## PP_3033, Transcriptional repressor, CI/C2 family, Pseudomonas putida

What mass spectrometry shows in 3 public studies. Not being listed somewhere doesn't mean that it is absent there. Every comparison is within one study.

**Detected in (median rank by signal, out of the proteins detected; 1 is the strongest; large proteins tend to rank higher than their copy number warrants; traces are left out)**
- cultured cells | #1900 of 3700 (1 study)

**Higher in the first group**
- Pseudomonas putida KT2440 CRISPRi strains engineered for isoprenol production | CRISPRi PP_0812+PP_0813+PP_4189 vs control strain | 1.9× (n=3)

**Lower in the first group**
- engineered Pseudomonas putida KT2440 strain grown in M9 minimal medium | p-coumarate added to D-alanine and L-malate vs D-alanine and L-malate alone | 1.8× (n=3)